# CELE_F40A3.2 (EGF-like domain-containing protein), Caenorhabditis elegans

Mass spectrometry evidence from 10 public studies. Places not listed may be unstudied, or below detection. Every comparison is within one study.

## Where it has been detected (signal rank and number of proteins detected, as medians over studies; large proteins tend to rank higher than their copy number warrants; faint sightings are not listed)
- dauer larva; rank 1500 of 3100 (1 study)
- whole body; rank 2400 of 5100 (4 studies, 2300 to 2600)
- whole organism; rank 2800 of 4900 (2 studies, 2500 to 3200)
- young adult; rank 3100 of 5400 (1 study)

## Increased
- adult day 12 vs adult day 2, both control RNAi — whole adult Caenorhabditis elegans worms fed E. coli HT115 — 1.7-fold (n=5)
- cisplatin (300 ug/ml, 6 h) vs untreated — 1-day-old adult Caenorhabditis elegans wild-type worms — 2.1-fold (n=4)

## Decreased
- added Sip1 vs no added chaperone — insoluble fraction of lysate from non-synchronized hsp-17 deletion Caenorhabditis elegans heated at 37 °C — 1.9-fold (n=4)
- day 15 vs day 1 of adulthood, wild type — whole adult C. elegans worms — 1.8-fold (n=4)
- cisplatin (300 ug/ml, 6 h) vs untreated, in sek-1 mutants — 1-day-old adult Caenorhabditis elegans sek-1 mutant worms — 1.4-fold (n=4)

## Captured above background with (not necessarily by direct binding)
- SUTU-7::TurboID pull-down vs SEC-61.B TurboID control — streptavidin pull-downs of biotinylated proteins from whole L4/young adult Caenorhabditis elegans MP3 strain — 2.4-fold (n=3)
- SUTU-7::TurboID pull-down in maco-1 mutant vs SEC-61.B TurboID control — streptavidin pull-downs of biotinylated proteins from whole L4/young adult Caenorhabditis elegans MP3 strain — 2.1-fold (n=3)